# At5g59250 D-xylose-proton symporter-like 3, chloroplastic in Arabidopsis thaliana

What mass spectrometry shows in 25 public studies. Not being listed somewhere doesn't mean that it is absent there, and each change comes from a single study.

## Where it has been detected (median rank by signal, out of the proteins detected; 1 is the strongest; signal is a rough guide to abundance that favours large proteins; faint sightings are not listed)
  leaf  rank 1300 of 3100 (3 studies, 1100 to 1500)
  whole plant  rank 1800 of 5600 (4 studies, 1300 to 7300)
  seedling  rank 1700 of 4500 (6 studies, 500 to 3400)
  shoot  rank 1800 of 4400 (5 studies, 640 to 3600)
  rosette  rank 1900 of 4600 (2 studies, 1600 to 2100)

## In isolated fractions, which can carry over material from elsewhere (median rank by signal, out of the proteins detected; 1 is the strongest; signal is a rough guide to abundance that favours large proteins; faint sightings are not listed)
  shoot, thylakoids  rank 360 of 2600 (1 study)
  leaf, thylakoid membranes  rank 490 of 2000 (1 study)
  chloroplasts  rank 920 of 3700 (1 study)

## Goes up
  Cvi-0 vs Col-0, imbibed seeds, polysomal fraction — seeds of Arabidopsis thaliana accession Cvi-0 vs seeds of Arabidopsis thaliana accession Col-0 — 4.5-fold (n=3)

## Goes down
  pNHP2 line vs wild type — leaves of 28-day-old Arabidopsis thaliana plants — 3.2-fold (n=3)
  gun1-101 clpc1 double mutant (20 days) vs wild type (11 days) — seedlings of Arabidopsis thaliana Col-0 — 2.1-fold (n=3)
  150 mM NaCl for 2 days vs untreated, in Col-0 — seedlings of Arabidopsis thaliana Col-0 — 1.6-fold (n=3)
  lon1-1 mutant vs wild type Col-0 — 8-day-old dark-grown seedlings of Arabidopsis thaliana — 1.8-fold (n=3)
  nitrogen starvation vs control with nitrogen, in atg5 knockout — Arabidopsis thaliana plants — 1.7-fold (n=4)
  nitrogen starvation vs control with nitrogen, in atg7 knockout — Arabidopsis thaliana plants — 1.6-fold (n=4)
  nitrogen starvation vs control with nitrogen, in atg8 nine-gene mutant — Arabidopsis thaliana plants — 1.6-fold (n=4)

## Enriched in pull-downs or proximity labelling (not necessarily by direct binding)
  SWP73A-YFP pull-down vs YFP-only control — anti-GFP pull-downs from three-week-old Arabidopsis thaliana plants — 2.6-fold (n=6)
  SWP73B-YFP pull-down vs YFP-only control — anti-GFP pull-downs from three-week-old Arabidopsis thaliana plants — 2.9-fold (n=6)